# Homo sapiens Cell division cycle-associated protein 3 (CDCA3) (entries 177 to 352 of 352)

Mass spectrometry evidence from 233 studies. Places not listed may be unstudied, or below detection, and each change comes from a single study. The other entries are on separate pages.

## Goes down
• cortical organoids (IDMA medium) vs undifferentiated iPSCs [10-week cortical organoids differentiated from human induced pluripotent stem cells vs human induced pluripotent stem cells (UCLiOO017-A-1 line)]: quantified only in iPSC (n=3)
• embryoid bodies vs iPSCs [embryoid bodies differentiated from human hi12 iPSCs vs human hi12 induced pluripotent stem cells]: 1.5x (n=3)
• embryoid body differentiation vs undifferentiated stem cells [embryoid bodies differentiated from human H9 embryonic stem cells vs human H9 embryonic stem cells]: 1.4x (n=3)
• embryoid body differentiation vs undifferentiated stem cells [embryoid bodies differentiated from human HS980 embryonic stem cells vs human HS980 embryonic stem cells]: 1.3x (n=3)
• 5 µM FRB44 vs untreated [patient-derived GNS166 glioma stem cells cultured as adherent neural stem cell cultures]: 1.9x (n=4)
• 5 µM FRB56 vs untreated [patient-derived GNS166 glioma stem cells cultured as adherent neural stem cell cultures]: 1.9x (n=4)
• gefitinib-resistant HCC827/GR vs parental HCC827 [human HCC827 lung adenocarcinoma cells]: 4.6x (n=3)
• BI03058451 (1 µM, 24 h) vs DMSO [human HEK293 cells]: 1.7x (n=3)
• cycloheximide (100 µg/ml, 24 h) vs DMSO [human HEK293 cells]: 1.5x (n=3)
• CC-885 (1 µM, 24 h) vs DMSO [human HEK293 cells]: 1.5x (n=3)
• CD44 siRNA knockdown vs control [human Hs578T breast cancer cells]: 1.6x (n=3)
• RSL3 vs vehicle (DMSO) [human HT-1080 fibrosarcoma cells]: 1.4x (n=3)
• PHD2 and GSTP1 double knockout vs control [human HT29 colorectal cancer cells]: 1.9x (n=3)
• replicative senescent vs proliferative [NP-40-soluble fraction of human IMR90 lung fibroblasts]: 1.9x (n=4)
• replicative senescent vs proliferative, both ATP-supplemented [NP-40-soluble fraction of human IMR90 lung fibroblasts]: 2.7x (n=4)
• serum starvation (0.01% FBS, 1 day) vs complete medium [proliferative early-passage human IMR90 lung fibroblasts]: quantified only in untreated (n=3)
• induced hepatocytes vs iPSCs, both control [induced hepatocytes differentiated from human iPSCs in culture vs human induced pluripotent stem cells]: quantified only in iPSC control (n=5)
• Ngn2-induced neurons (18 days) vs hiPSCs [human hiPSC-derived Ngn2-induced neurons vs human hiPSCs]: 16x (n=2)
• day 4 vs day 0 of neuronal differentiation [H9 human embryonic stem cells differentiating into induced neurons by NGN2 induction]: 2.5x (n=2)
• day 6 vs day 0 of neuronal differentiation [H9 human embryonic stem cells differentiating into induced neurons by NGN2 induction]: 2.1x (n=2)
• day 8 vs day 0 of neuronal differentiation [H9 human embryonic stem cells differentiating into induced neurons by NGN2 induction]: 2.5x (n=2)
• day 10 vs day 0 of neuronal differentiation [H9 human embryonic stem cells differentiating into induced neurons by NGN2 induction]: 2.4x (n=2)
• day 12 vs day 0 of neuronal differentiation [H9 human embryonic stem cells differentiating into induced neurons by NGN2 induction]: 2.6x (n=2)
• day 7 of neuronal induction vs undifferentiated iPSCs [human iPSC-derived cells carrying doxycycline-inducible NGN2, cultured feeder-free]: quantified only in iPSC (n=3)
• day 14 of neuronal induction vs undifferentiated iPSCs [human iPSC-derived cells carrying doxycycline-inducible NGN2, cultured feeder-free]: quantified only in iPSC (n=3)
• day 3 of neuronal differentiation vs undifferentiated iPSCs [human KOLF2.1J iPSCs differentiated into neurons in culture]: 4.9x (n=5)
• day 7 of neuronal differentiation vs undifferentiated iPSCs [human KOLF2.1J iPSCs differentiated into neurons in culture]: quantified only in day 0 (n=5)
• day 10 of neuronal differentiation vs undifferentiated iPSCs [human KOLF2.1J iPSCs differentiated into neurons in culture]: 5100x (n=5)
• day 14 of neuronal differentiation vs undifferentiated iPSCs [human KOLF2.1J iPSCs differentiated into neurons in culture]: 7400x (n=5)
• day 21 of neuronal differentiation vs undifferentiated iPSCs [human KOLF2.1J iPSCs differentiated into neurons in culture]: quantified only in day 0 (n=5)
• day 4 of differentiation vs day 0 iPSCs [human Ff-I01 iPSCs differentiated into hepatocyte-like cells in 2D culture]: 4.2x (n=2)
• day 7 of differentiation vs day 0 iPSCs [human Ff-I01 iPSCs differentiated into hepatocyte-like cells in 2D culture]: 3.4x (n=3)
• day 9 of differentiation vs day 0 iPSCs [human Ff-I01 iPSCs differentiated into hepatocyte-like cells in 2D culture]: 2.1x (n=3)
• day 11 of differentiation vs day 0 iPSCs [human Ff-I01 iPSCs differentiated into hepatocyte-like cells in 2D culture]: 2.4x (n=3); this study has 3 more such comparisons
• pitavastatin (24 h) vs DMSO, in BRAF-inhibitor resistant cells [human K029A melanoma cells]: 1.7x (n=3)
• chronic BRAF-inhibitor resistant vs parental, both DMSO-treated [human K029A melanoma cells]: 1.5x (n=3)
• triciribine (24 h) vs DMSO (24 h) [human KASUMI-10 acute lymphoblastic leukemia cells]: 1.3x (n=4)
• differentiation day 1 (24 h) vs proliferating myoblasts (day -1) [immortalized human KM155C25 skeletal muscle satellite cells]: 1.8x (n=3)
• differentiation day 2 (48 h) vs proliferating myoblasts (day -1) [immortalized human KM155C25 skeletal muscle satellite cells]: 2.7x (n=3)
• differentiation day 3 (72 h) vs proliferating myoblasts (day -1) [immortalized human KM155C25 skeletal muscle satellite cells]: 3.3x (n=3)
• differentiation day 4 (96 h) vs proliferating myoblasts (day -1) [immortalized human KM155C25 skeletal muscle satellite cells]: 3.5x (n=3)
• 10 nM R1881 vs ethanol vehicle [human LNCaP cells grown in charcoal-stripped serum medium]: quantified only in vehicle (n=3)
• compound T (48 h) vs DMSO [human LNCaP cells]: 1.8x (n=3)
• palbociclib (7 days) vs DMSO, in serum-containing medium [human MDA-MB-231 breast cancer cells]: 4.6x (n=2)
• palbociclib (7 days) vs DMSO, serum-free medium for the last 24 h [human MDA-MB-231 breast cancer cells]: 3.5x (n=3)
• JPH203 vs untreated [human MIA PaCa-2 pancreatic cancer cells]: 1.4x (n=3)
• palbociclib (24 h) vs DMSO [human MM.1S multiple myeloma cells]: 2.2x (n=2)
• YKL-06-102 (24 h) vs DMSO [human MM.1S multiple myeloma cells]: 1.8x (n=2)
• dexamethasone plus spironolactone 10 µM vs solvent control [human MM1.S multiple myeloma cells]: 1.5x (n=4)
• IFN-γ (48 h) vs no IFN-γ, both with negative control siRNA [human NCI-H1944 lung adenocarcinoma cells]: 1.8x (n=3)
• IFN-γ (24 h) vs no IFN-γ, both with PTP4A1 siRNA [human NCI-H1944 lung adenocarcinoma cells]: 1.6x (n=3)
• IFN-γ (48 h) vs no IFN-γ, both with PTP4A1 siRNA [human NCI-H1944 lung adenocarcinoma cells]: 2.3x (n=3)
• compound T (48 h) vs DMSO [human NCI-H660 cells]: 1.8x (n=3)
• doxycycline-induced CDS2 knockout vs DMSO vehicle [human OMM2.5 uveal melanoma cells expressing Cas9 with a doxycycline-inducible CDS2 sgRNA]: 2.2x (n=3)
• RMC-7977 (24 h) vs DMSO [human PANC-1 pancreatic cancer cells]: 1.9x (n=3)
• RMC-7977 (168 h) vs DMSO [human PANC-1 pancreatic cancer cells]: 1.9x (n=3)
• β-boswellic acid (50 µM, 48 h) vs untreated [human PC-3 prostate cancer cells]: 2.3x (n=3)
• olaparib plus abiraterone vs olaparib alone (24 h) [patient-derived organoids from metastatic prostate cancer (line B110L)]: 1.9x (n=2)
• 50 nM IMP1088 for 18 h vs DMSO [membrane protein fraction (Triton X-114 detergent phase) of human SHEP21N neuroblastoma cells]: 5.2x (n=3)
• differentiated vs undifferentiated, wild type [human SH-SY5Y neuroblastoma cells]: quantified only in Undiff WT (n=3)
• 10-fold excess cysteine vs complete medium (24 h) [human SKBR3 cells]: 1.9x (n=3)
• CDS2 knockout vs control sgRNA [human SK-MEL-2 melanoma cells]: 2.1x (n=4)
• hypoxia vs normoxia, both at pH 6.4 [human SW1222 colorectal cancer cells]: 4.4x (n=3)
• acidic pH 6.4 vs pH 7.4, both in hypoxia [human SW1222 colorectal cancer cells]: 3.3x (n=3)
• SW620 vs SW480 cells [human SW620 colorectal adenocarcinoma cells vs human SW480 colorectal adenocarcinoma cells]: 1.9x (n=3)
• Pladienolide B (1.5 nM, 48 h) vs untreated [human SW620 colorectal adenocarcinoma cells]: 1.5x (n=3)
• 2% DMSO vs N2B27 medium without DMSO [human naive pluripotent stem cells differentiated in 2D culture toward trophectoderm]: 2.4x
• Nutlin-3a (24 h) vs DMSO, in parental cells [human U2OS osteosarcoma cells]: 3.4x (n=10)
• 1 nM R1881 for 28 h vs DMSO [human VCaP prostate cancer cells after 2 days in hormone-deprived medium]: 1.8x (n=3)
• 100 mM ethanol for 48 h vs untreated [human VL-17A cells (HepG2 derivative overexpressing alcohol dehydrogenase and CYP2E1)]: 1.8x (n=5)

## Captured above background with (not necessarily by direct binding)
• wild-type KRAS PhastID pull-down vs no-bait control [PhastID proximity-labeling streptavidin pull-downs from human A549 cells]: 14x (n=3)
• KRAS G12D PhastID pull-down vs no-bait control [PhastID proximity-labeling streptavidin pull-downs from human A549 cells]: 5.5x (n=3)
• CD9-TurboID vs cytosolic TurboID, 30 min biotin [streptavidin pull-downs of biotinylated proteins from CD9-knockout human A549 lung epithelial cells]: quantified only in CD9 uninfected 30 min (n=3)
• CD9-TurboID vs cytosolic TurboID, 60 min biotin [streptavidin pull-downs of biotinylated proteins from CD9-knockout human A549 lung epithelial cells]: quantified only in CD9 uninfected 60 min (n=3)
• CD9-TurboID vs cytosolic TurboID, 240 min biotin [streptavidin pull-downs of biotinylated proteins from CD9-knockout human A549 lung epithelial cells]: quantified only in CD9 uninfected 240 min (n=3)
• Kir2.1 wild-type BioID vs transmembrane control BioID [BirA*-FLAG bait BioID streptavidin pull-downs from human Flp-In T-REx 293 cells]: 4.5x (n=3)
• TurboID-CFTR WT pull-down vs non-transfected cells [streptavidin pull-downs of biotinylated proteins from human HEK293 cells]: quantified only in TurboID-CFTR WT (n=4)
• LYN-miniTurbo pull-down vs GFP-miniTurbo, both DMSO [streptavidin pull-downs of miniTurbo proximity labelling in human Flp-In T-REx 293 cells]: 13x (n=3)
• HA-miniTurboID-DPP9 S730A pull-down vs cells without bait, both with thapsigargin [streptavidin pull-downs of biotinylated proteins from human HEK293 DPP9 knockout Flp-In T-REx cells]: quantified only in mTB-DPP9 S730A bait (n=2)
• TurboID-TMEM192 vs cytosolic TurboID-NES, both after starvation and replenishment [streptavidin pull-downs of biotinylated proteins from human Flp-In T-REx 293 cells expressing TurboID fusions]: 40x (n=3)
• miniTurbo-CSNK1G1 (30 min biotin) vs miniTurbo-V5 alone (60 min biotin) [streptavidin pull-downs from human HEK293T cells]: quantified only in CK1γ1 bait (n=3)
• miniTurbo-CSNK1G3 (30 min biotin) vs miniTurbo-V5 alone (60 min biotin) [streptavidin pull-downs from human HEK293T cells]: quantified only in CK1γ3 bait (n=3)

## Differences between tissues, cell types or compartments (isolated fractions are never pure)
• immortalized HCMEC/D3 cells vs primary HBMVEC [Homo sapiens]: 9.3x higher (n=3)
• HepG2 cells vs PH5CH hepatocytes [Homo sapiens]: 5x lower (n=3)
• 100,000 g pellet vs 10,000 g pellet [extracellular vesicles from conditioned medium of human Jurkat cells]: 2.3x higher (n=3)

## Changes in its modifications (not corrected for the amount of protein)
• S192 phosphorylation (Q99618): vvDD-IL2 vaccinia virus infection vs mock [human PANC-1 pancreatic carcinoma cells]: 1.6x lower (n=4)
• S192 phosphorylation (Q99618): USP7 inhibitor (4 h) vs untreated [human retinal pigment epithelial cells]: 1.8x higher (n=2)
• S199 phosphorylation (Q99618): orthochromatic stage vs polychromatophilic stage [FACS-sorted erythroid cells from in vitro differentiation of human CD34+ hematopoietic stem and progenitor cells]: 8x lower (n=4)
• S199 phosphorylation (Q99618): cisplatin for 24 h vs untreated, V5 control cells [human OVCAR5 ovarian cancer cells]: 2.5x higher (n=4)
• S199 phosphorylation (Q99618): cisplatin for 24 h vs untreated, V5-CT45 cells [human OVCAR5 ovarian cancer cells]: 3.8x higher (n=4)
• S199 phosphorylation (Q99618): vvDD-IL2 vaccinia virus infection vs mock [human PANC-1 pancreatic carcinoma cells]: 1.5x lower (n=4)
• S199 phosphorylation (Q99618): ionizing irradiation vs untreated, urea lysis [human U2OS osteosarcoma cells]: 7.2x lower (n=3)
• S199 phosphorylation (Q99618): ionizing irradiation vs untreated, RNA-Bee lysis [human U2OS osteosarcoma cells]: 3.2x lower (n=3)
• S209 phosphorylation (Q99618): HBSS starvation (1 h) vs fed DMEM [human A549 cells]: 2.2x lower (n=6)
• S209 phosphorylation (Q99618): orthochromatic stage vs polychromatophilic stage [FACS-sorted erythroid cells from in vitro differentiation of human CD34+ hematopoietic stem and progenitor cells]: 8.2x lower (n=4)
• S209 phosphorylation (Q99618): vvDD-IL2 vaccinia virus infection vs mock [human PANC-1 pancreatic carcinoma cells]: 1.4x lower (n=4)
• S209 phosphorylation (Q99618): okadaic acid vs untreated [human retinal pigment epithelial cells]: 1.5x higher (n=3)
• S209 phosphorylation (Q99618): DYRK1A(WT)-SFB overexpression vs parental [human RPE-1 retinal pigment epithelial cells]: 3.4x lower (n=4)
• S209 phosphorylation (Q99618): kinase-dead DYRK1A(K188R)-SFB vs wild-type DYRK1A-SFB overexpression [human RPE-1 retinal pigment epithelial cells]: 4x higher (n=4)
• S209 phosphorylation (Q99618): ionizing irradiation vs untreated, urea lysis [human U2OS osteosarcoma cells]: 7.2x lower (n=3)
• S209 phosphorylation (Q99618): ionizing irradiation vs untreated, RNA-Bee lysis [human U2OS osteosarcoma cells]: 3.4x lower (n=3)
• S209 phosphorylation (Q99618): thapsigargin (1 h) vs DMSO control [human U2OS cells]: 2.1x lower (n=4)
• S222 phosphorylation (Q99618): copanlisib plus subasumstat (24 h) vs vehicle control (24 h) [human pancreatic ductal adenocarcinoma cells]: 1.6x lower (n=3)
• S222 phosphorylation (Q99618): USP7 inhibitor (2 h) vs untreated [human retinal pigment epithelial cells]: 1.7x higher (n=3)
• S222 phosphorylation (Q99618): USP7 inhibitor (4 h) vs untreated [human retinal pigment epithelial cells]: 1.8x higher (n=2)
• S222 phosphorylation (Q99618): okadaic acid vs untreated [human retinal pigment epithelial cells]: 1.8x higher (n=3)
• S222 phosphorylation (Q99618): 8 days vs 0 min of differentiation [human pluripotent stem cells differentiating into cerebral organoids]: 1.3x lower (n=4)
• S222 phosphorylation (Q99618): LB-100 (4 µM, 12 h) vs untreated [human SW-480 colorectal adenocarcinoma cells]: 2.7x higher (n=4)
• S29 phosphorylation (Q99618): orthochromatic stage vs polychromatophilic stage [FACS-sorted erythroid cells from in vitro differentiation of human CD34+ hematopoietic stem and progenitor cells]: 6.5x lower (n=4)
• S29 phosphorylation (Q99618): MRTX1257 (24 h) vs DMSO [human NCI-H358 lung cancer cells]: 1.6x lower (n=4)
• S29 phosphorylation (Q99618): activation for 18 h vs unstimulated [human Jurkat T cells]: 1.6x higher (n=3)
• S29 phosphorylation (Q99618): cisplatin for 24 h vs untreated, V5 control cells [human OVCAR5 ovarian cancer cells]: 1.9x higher (n=4)
• S29 phosphorylation (Q99618): cisplatin for 24 h vs untreated, V5-CT45 cells [human OVCAR5 ovarian cancer cells]: 2.3x higher (n=4)
• S29 phosphorylation (Q99618): copanlisib (24 h) vs vehicle control (24 h) [human pancreatic ductal adenocarcinoma cells]: 2.5x lower (n=3)
• S29 phosphorylation (Q99618): copanlisib plus subasumstat (24 h) vs vehicle control (24 h) [human pancreatic ductal adenocarcinoma cells]: 2.2x lower (n=3)
• S29 phosphorylation (Q99618): DYRK1A(WT)-SFB overexpression vs parental [human RPE-1 retinal pigment epithelial cells]: 4.6x lower (n=4)
• S29 phosphorylation (Q99618): kinase-dead DYRK1A(K188R)-SFB vs wild-type DYRK1A-SFB overexpression [human RPE-1 retinal pigment epithelial cells]: 3.2x higher (n=4)
• S44 phosphorylation (Q99618): copanlisib (24 h) vs vehicle control (24 h) [human pancreatic ductal adenocarcinoma cells]: 2.3x lower (n=3)
• S44 phosphorylation (Q99618): copanlisib plus subasumstat (24 h) vs vehicle control (24 h) [human pancreatic ductal adenocarcinoma cells]: 2.1x lower (n=3)
• S44 phosphorylation (Q99618): DYRK1B-SFB overexpression (doxycycline, 36 h) vs DYRK1B control line [human RPE1 epithelial cells]: 2.9x lower (n=2)
• S44 phosphorylation (Q99618): LB-100 (4 µM, 12 h) vs untreated [human SW-480 colorectal adenocarcinoma cells]: 2.1x higher (n=4)
• S68 phosphorylation (Q99618): MRTX1257 (24 h) vs DMSO [human NCI-H358 lung cancer cells]: 1.6x lower (n=4)
• S68 phosphorylation (Q99618): 14H SGK inhibitor vs DMSO, both with IGF1 [human HEK293 cells]: 1.7x lower (n=3)
• S68 phosphorylation (Q99618): activation for 6 h vs unstimulated [human Jurkat T cells]: 1.6x lower (n=3)
• S68 phosphorylation (Q99618): MRTX1257 (24 h) vs DMSO [human MIA PaCa-2 pancreatic cancer cells]: 1.7x lower (n=4)
• S68 phosphorylation (Q99618): copanlisib (24 h) vs vehicle control (24 h) [human pancreatic ductal adenocarcinoma cells]: 1.8x lower (n=3)
• S68 phosphorylation (Q99618): copanlisib plus subasumstat (24 h) vs vehicle control (24 h) [human pancreatic ductal adenocarcinoma cells]: 1.8x lower (n=3)
• S68 phosphorylation (Q99618): 10 µM L41 (72 h) vs untreated [human U251 glioblastoma cells]: 2.1x higher (n=4)
• S68 phosphorylation (Q99618): 10 µM ALGERNON (72 h) vs untreated [human U251 glioblastoma cells]: 2.1x higher (n=4)
• S87 phosphorylation (Q99618): 10% serum (10 min) vs untreated [human DLD-1 cells]: 1.9x higher (n=4)
• S87 phosphorylation (Q99618): MRTX1257 (24 h) vs DMSO [human NCI-H358 lung cancer cells]: 1.7x lower (n=4)
• S87 phosphorylation (Q99618): copanlisib (24 h) vs vehicle control (24 h) [human pancreatic ductal adenocarcinoma cells]: 1.9x lower (n=3)
• S87 phosphorylation (Q99618): copanlisib plus subasumstat (24 h) vs vehicle control (24 h) [human pancreatic ductal adenocarcinoma cells]: 1.8x lower (n=3)
• S87 phosphorylation (Q99618): USP7 inhibitor (2 h) vs untreated [human retinal pigment epithelial cells]: 1.3x higher (n=3)
• S87 phosphorylation (Q99618): okadaic acid vs untreated [human retinal pigment epithelial cells]: 1.4x higher (n=3)
• S87 phosphorylation (Q99618): DYRK1A(WT)-SFB overexpression vs parental [human RPE-1 retinal pigment epithelial cells]: 3.3x lower (n=4)
• S87 phosphorylation (Q99618): kinase-dead DYRK1A(K188R)-SFB vs wild-type DYRK1A-SFB overexpression [human RPE-1 retinal pigment epithelial cells]: 3.4x higher (n=4)
• S87 phosphorylation (Q99618): 4 days vs 0 min of differentiation [human pluripotent stem cells differentiating into cerebral organoids]: 1.7x lower (n=4)
• S87 phosphorylation (Q99618): 8 days vs 0 min of differentiation [human pluripotent stem cells differentiating into cerebral organoids]: 1.6x lower (n=4)
• S87 phosphorylation (Q99618): MRTX1257 (24 h) vs DMSO [human SW837 colorectal cancer cells]: 1.7x lower (n=4)
• S87 phosphorylation (Q99618): 10 µM ALGERNON (72 h) vs untreated [human U251 glioblastoma cells]: 1.8x higher (n=4)
• S94 phosphorylation (Q99618): HBSS starvation (1 h) vs fed DMEM [human A549 cells]: 2.5x higher (n=6)
• S94 phosphorylation (Q99618): 30 min anti-IgM stimulation vs unstimulated, both with DMSO solvent [human BL-2 Burkitt lymphoma cells]: 1.4x lower (n=2)
• S94 phosphorylation (Q99618): 10% serum (10 min) vs untreated [human BT-474 cells]: 2.6x lower (n=4)
• S94 phosphorylation (Q99618): MRTX1257 (24 h) vs DMSO [human NCI-H358 lung cancer cells]: 1.7x lower (n=4)
• S94 phosphorylation (Q99618): activation for 15 min vs unstimulated [human Jurkat T cells]: 1.5x lower (n=3)
• S94 phosphorylation (Q99618): activation for 6 h vs unstimulated [human Jurkat T cells]: 2.5x lower (n=3)
• S94 phosphorylation (Q99618): activation for 18 h vs unstimulated [human Jurkat T cells]: 2.3x lower (n=3)
• S94 phosphorylation (Q99618): MRTX1257 (24 h) vs DMSO [human MIA PaCa-2 pancreatic cancer cells]: 1.6x lower (n=4)
• S94 phosphorylation (Q99618): 10% serum (10 min) vs untreated [human MIA PaCa-2 cells]: 2.1x lower (n=4)
• S94 phosphorylation (Q99618): cisplatin for 24 h vs untreated, V5-CT45 cells [human OVCAR5 ovarian cancer cells]: quantified only in CT45 untreated (n=4)
• S94 phosphorylation (Q99618): vvDD-IL2 vaccinia virus infection vs mock [human PANC-1 pancreatic carcinoma cells]: 1.5x lower (n=4)
• S94 phosphorylation (Q99618): USP7 inhibitor (2 h) vs untreated [human retinal pigment epithelial cells]: 1.7x higher (n=3)
• S94 phosphorylation (Q99618): USP7 inhibitor (4 h) vs untreated [human retinal pigment epithelial cells]: 2x higher (n=2)
• S94 phosphorylation (Q99618): okadaic acid vs untreated [human retinal pigment epithelial cells]: 1.8x higher (n=3)
• S94 phosphorylation (Q99618): DYRK1B-SFB overexpression (doxycycline, 36 h) vs DYRK1B control line [human RPE1 epithelial cells]: 1.8x lower (n=2)
• S94 phosphorylation (Q99618): DYRK1A(WT)-SFB overexpression vs parental [human RPE-1 retinal pigment epithelial cells]: 3.8x lower (n=4)
• S94 phosphorylation (Q99618): kinase-dead DYRK1A(K188R)-SFB vs wild-type DYRK1A-SFB overexpression [human RPE-1 retinal pigment epithelial cells]: 3.7x higher (n=4)
• S94 phosphorylation (Q99618): MRTX1257 (24 h) vs DMSO [human SW837 colorectal cancer cells]: 1.6x lower (n=4)
• S94 phosphorylation (Q99618): MRTX1257 (72 h) vs DMSO [human SW837 colorectal cancer cells]: 1.5x lower (n=4)
• T10 phosphorylation (Q99618): 30 min anti-IgM stimulation vs unstimulated, both with DMSO solvent [human BL-2 Burkitt lymphoma cells]: 2.5x lower (n=2)
• T10 phosphorylation (Q99618): LB-100 (4 µM, 12 h) vs untreated [human SW-480 colorectal adenocarcinoma cells]: 2.1x higher (n=4)
• T177 phosphorylation (Q99618): 30 min anti-IgM stimulation vs unstimulated, both with DMSO solvent [human BL-2 Burkitt lymphoma cells]: 2.5x lower (n=2)
• T177 phosphorylation (Q99618): vvDD-IL2 vaccinia virus infection vs mock [human PANC-1 pancreatic carcinoma cells]: 1.4x lower (n=4)
• T177 phosphorylation (Q99618): 4 days vs 0 min of differentiation [human pluripotent stem cells differentiating into cerebral organoids]: 1.6x lower (n=4)
• T212 phosphorylation (Q99618): 10% serum (10 min) vs untreated [human DLD-1 cells]: 3.7x lower (n=4)
• T212 phosphorylation (Q99618): 10% serum (10 min) vs untreated [human ML-1 cells]: 2.2x lower (n=4)
• T37 phosphorylation (Q99618): CT45 siRNA vs control siRNA, untreated [human 59M ovarian cancer cells]: 1.8x higher (n=4)
• T37 phosphorylation (Q99618): cisplatin for 24 h vs untreated, V5 control cells [human OVCAR5 ovarian cancer cells]: 2.9x higher (n=4)
• T37 phosphorylation (Q99618): copanlisib (24 h) vs vehicle control (24 h) [human pancreatic ductal adenocarcinoma cells]: 1.8x lower (n=3)
• T37 phosphorylation (Q99618): copanlisib plus subasumstat (24 h) vs vehicle control (24 h) [human pancreatic ductal adenocarcinoma cells]: 1.8x lower (n=3)
• T70 phosphorylation (Q99618): HBSS starvation (1 h) vs fed DMEM [human A549 cells]: 1.8x lower (n=6)
• T76 phosphorylation (Q99618): HBSS starvation (1 h) vs fed DMEM [human A549 cells]: 1.7x lower (n=6)
• T76 phosphorylation (Q99618): vvDD-IL2 vaccinia virus infection vs mock [human PANC-1 pancreatic carcinoma cells]: 1.4x lower (n=4)
• T99 phosphorylation (Q99618): 30 min anti-IgM stimulation vs unstimulated, both with DMSO solvent [human BL-2 Burkitt lymphoma cells]: 1.4x lower (n=2)
• T99 phosphorylation (Q99618): MRTX1257 (24 h) vs DMSO [human NCI-H358 lung cancer cells]: 1.3x lower (n=4)